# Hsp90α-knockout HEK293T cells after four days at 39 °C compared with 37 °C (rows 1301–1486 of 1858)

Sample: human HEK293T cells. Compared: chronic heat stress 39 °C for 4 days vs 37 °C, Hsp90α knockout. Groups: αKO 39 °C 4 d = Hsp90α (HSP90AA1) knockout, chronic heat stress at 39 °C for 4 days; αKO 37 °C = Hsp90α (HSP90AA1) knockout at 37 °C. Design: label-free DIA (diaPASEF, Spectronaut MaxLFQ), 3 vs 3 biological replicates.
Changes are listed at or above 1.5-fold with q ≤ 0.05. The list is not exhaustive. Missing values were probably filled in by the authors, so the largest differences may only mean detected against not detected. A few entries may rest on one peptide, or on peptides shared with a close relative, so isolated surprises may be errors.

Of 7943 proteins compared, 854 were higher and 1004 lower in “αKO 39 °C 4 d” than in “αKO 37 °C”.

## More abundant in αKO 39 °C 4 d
Gene name	Fold	Same direction in	q
BCL2L1	1.6x	3/3	0.003
NRBP2	1.6x	3/3	0.0005
SLC30A5	1.6x	3/3	0.01
CHMP2A	1.6x	3/3	6e-05
HOXB9	1.6x	3/3	8e-05
SUB1	1.6x	3/3	0.006
CISD2	1.6x	3/3	2e-05
TECPR2	1.6x	3/3	0.03
FHIP2A	1.6x	3/3	0.0005
SESN1	1.6x	3/3	0.008
PNPLA8	1.6x	3/3	0.003
GXYLT1	1.6x	3/3	0.0001
RBM23	1.6x	3/3	0.0001
HOXC9	1.6x	3/3	0.006
C1GALT1	1.6x	3/3	0.001
DYNC1I2	1.6x	3/3	0.0006
EPHA7	1.6x	3/3	0.02
DST	1.6x	3/3	0.001
TP53BP1	1.6x	3/3	0.0001
CHMP3	1.6x	3/3	4e-05
KIF13A	1.6x	3/3	0.01
PSME1	1.6x	3/3	1e-05
SEMA4F	1.6x	3/3	0.03
SARAF	1.6x	3/3	0.03
KIAA0319L	1.6x	3/3	0.0001
CEP97	1.6x	3/3	0.0002
BCL9L	1.6x	3/3	0.0005
SYNJ2BP	1.6x	3/3	0.002
HOOK2	1.6x	3/3	0.003
PHACTR2	1.6x	3/3	0.005
CD63	1.6x	3/3	4e-05
TUSC2	1.6x	3/3	0.003
ATP2C1	1.6x	3/3	7e-05
SLC25A20	1.6x	3/3	7e-05
KTN1	1.6x	3/3	2e-05
PIBF1	1.6x	3/3	0.0008
ARB2A	1.6x	3/3	0.0003
RILPL1	1.6x	3/3	0.02
WDR37	1.6x	3/3	0.0005
WDR47	1.6x	3/3	0.0009
ENSEMBL:ENSBTAP00000037665	1.6x	3/3	0.004
HOXC10	1.6x	3/3	0.03
NOVA1	1.6x	3/3	0.0001
NUSAP1	1.6x	3/3	0.001
NATD1	1.6x	3/3	0.001
DENND2B	1.6x	3/3	0.03
PPT1	1.6x	3/3	5e-05
ARHGEF6	1.6x	3/3	0.02
PTTG1IP	1.6x	3/3	3e-05
AURKA	1.6x	3/3	0.002
PPP1R21	1.6x	3/3	0.0001
FNTA	1.6x	3/3	0.0001
ST13	1.6x	3/3	9e-05
SPRYD7	1.6x	3/3	0.0006
EXOC7	1.6x	3/3	1e-05
CNIH1	1.6x	3/3	0.005
GULP1	1.6x	3/3	0.02
GAREM1	1.6x	3/3	0.04
HIF1AN	1.6x	3/3	3e-05
NIPSNAP3A	1.6x	3/3	3e-05
COMT	1.6x	3/3	1e-05
PNMA8A	1.6x	3/3	0.001
CTSD	1.6x	3/3	0.0002
HSPH1	1.6x	3/3	2e-05
LZIC	1.6x	3/3	0.0002
DYNLT3	1.6x	3/3	0.005
PHF2	1.6x	3/3	0.001
MAP3K20	1.6x	3/3	0.0009
PACS2	1.6x	3/3	0.01
CORO1B	1.6x	3/3	2e-05
TMED9	1.6x	3/3	3e-05
AKAP17A	1.6x	3/3	0.0007
SMARCD3	1.6x	3/3	7e-05
ORMDL1	1.6x	3/3	0.0001
CST3	1.6x	3/3	0.01
E2F3	1.6x	3/3	0.003
SMARCD1	1.6x	3/3	1e-05
DAPK3	1.6x	3/3	0.0009
PDCL3	1.6x	3/3	5e-05
GATD3	1.6x	3/3	0.0001
YIPF4	1.6x	3/3	0.0001
MYL12B/MYL12A	1.6x	3/3	0.0001
SPATS2L	1.6x	3/3	0.002
STARD10	1.6x	3/3	0.002
FLOT1	1.6x	3/3	1e-05
PDK2	1.6x	3/3	0.0002
MPRIP	1.6x	3/3	6e-05
SIN3B	1.6x	3/3	0.0006
ZSWIM8	1.6x	3/3	0.002
ACBD3	1.6x	3/3	3e-05
DOCK4	1.6x	3/3	0.002
TENM3	1.6x	3/3	0.01
CCDC174	1.6x	3/3	0.002

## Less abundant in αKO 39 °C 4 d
Symbol	Fold	Same direction in	q
RPL37A	1.7x	3/3	9e-06
FKBPL	1.7x	3/3	0.001
IMP3	1.7x	3/3	4e-05
QPCTL	1.7x	3/3	0.0001
METTL14	1.7x	3/3	0.0004
KYAT3	1.7x	3/3	8e-06
WDR62	1.7x	3/3	0.01
DUS3L	1.7x	3/3	9e-05
GPATCH3	1.7x	3/3	4e-05
MRPL32	1.7x	3/3	3e-05
PROCR	1.7x	3/3	4e-05
RPS7	1.7x	3/3	3e-05
POLR3E	1.7x	3/3	0.0002
RBL1	1.7x	3/3	0.002
GCAT	1.7x	3/3	4e-05
EEF1B2	1.7x	3/3	9e-05
ITPA	1.7x	3/3	2e-05
SNTA1	1.7x	3/3	0.001
COX6C	1.7x	3/3	2e-05
ALDH1A1	1.7x	3/3	0.0003
UBR5	1.7x	3/3	2e-05
POLD3	1.7x	3/3	0.0004
GFUS	1.7x	3/3	7e-05
PUSL1	1.7x	3/3	0.01
HELLS	1.7x	3/3	1e-05
MGA	1.7x	3/3	0.001
A0A0B4J2A0	1.7x	3/3	1e-05
KTI12	1.7x	3/3	4e-05
RGPD8	1.7x	3/3	0.01
FANCI	1.7x	3/3	3e-05
URM1	1.7x	3/3	0.003
ARHGEF17	1.7x	3/3	0.03
CTPS1	1.7x	3/3	9e-06
CDC123	1.7x	3/3	1e-05
GCFC2	1.7x	3/3	8e-05
DARS2	1.7x	3/3	2e-05
HGH1	1.7x	3/3	4e-05
RTN4R	1.7x	3/3	0.009
SZRD1	1.7x	3/3	0.001
RPL30	1.7x	3/3	2e-05
TASOR2	1.7x	3/3	0.002
GEMIN5	1.7x	3/3	1e-05
NID2	1.7x	3/3	0.01
KLRG2	1.7x	3/3	0.02
TMA16	1.7x	3/3	8e-06
RBM34	1.7x	3/3	2e-05
SLC16A10	1.7x	3/3	0.02
RPS6	1.7x	3/3	2e-05
SLC27A4	1.7x	3/3	3e-05
ADISSP	1.7x	3/3	4e-05
SMC5	1.7x	3/3	6e-05
NEPRO	1.7x	3/3	0.0005
CMTR1	1.7x	3/3	3e-05
GYS1	1.7x	3/3	4e-05
KEAP1	1.7x	3/3	7e-05
ARPC1B	1.7x	3/3	0.0002
NOCT	1.7x	3/3	0.006
RPL19	1.7x	3/3	0.0009
PKMYT1	1.7x	3/3	0.001
TOP3A	1.7x	3/3	0.0001
PINX1	1.7x	3/3	0.0003
ARHGAP19	1.7x	3/3	0.002
SMYD2	1.7x	3/3	0.0005
SKIC3	1.7x	3/3	1e-05
ATAD3A	1.7x	3/3	2e-05
KAT2A	1.7x	3/3	0.0001
FDPS	1.7x	3/3	2e-05
EML1	1.7x	3/3	0.0008
SLC5A6	1.7x	3/3	2e-05
FBXL19	1.7x	3/3	0.0003
METTL3	1.7x	3/3	6e-05
METTL13	1.7x	3/3	2e-05
S4R438	1.7x	3/3	2e-05
KIF15	1.7x	3/3	0.001
HDHD5	1.7x	3/3	1e-05
KATNA1	1.7x	3/3	4e-05
CNOT6	1.7x	3/3	0.0004
FAIM	1.7x	3/3	1e-05
MCCC2	1.7x	3/3	9e-06
ZBTB48	1.7x	3/3	0.02
ARRDC1	1.7x	3/3	0.0008
RPS15	1.7x	3/3	1e-05
SPOUT1	1.7x	3/3	6e-05
RIOK1	1.6x	3/3	8e-05
NPM1	1.6x	3/3	0.003
XRCC3	1.6x	3/3	0.0003
UAP1	1.6x	3/3	9e-06
USP13	1.6x	3/3	2e-05
MAK16	1.6x	3/3	1e-05
FBXL18	1.6x	3/3	0.0001
BZW2	1.6x	3/3	1e-05
H2AC4/H2AC25/H2AC6	1.6x	3/3	0.03
DNTTIP2	1.6x	3/3	4e-05